== Xenopus tropicalis lrpprc – Leucine-rich PPR motif-containing protein, mitochondrial ==

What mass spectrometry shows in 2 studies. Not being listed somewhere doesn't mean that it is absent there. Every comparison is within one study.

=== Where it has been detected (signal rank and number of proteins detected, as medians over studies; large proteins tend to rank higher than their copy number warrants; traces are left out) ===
• embryo | rank 480 of 1900 (1 study)
• back skin | rank 730 of 2100 (1 study)
• toe tip | rank 1100 of 2300 (1 study)
• toe tip with claw | rank 1400 of 2100 (1 study)

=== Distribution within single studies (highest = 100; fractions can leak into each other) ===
• back skin 100, toe tip 37, toe tip with claw 18

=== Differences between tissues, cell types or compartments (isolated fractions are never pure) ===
• clawless outer toe tips vs back skin [Xenopus tropicalis]: 2.5× lower (n=3)
• clawed inner toe tips vs back skin [Xenopus tropicalis]: 4.9× lower (n=3)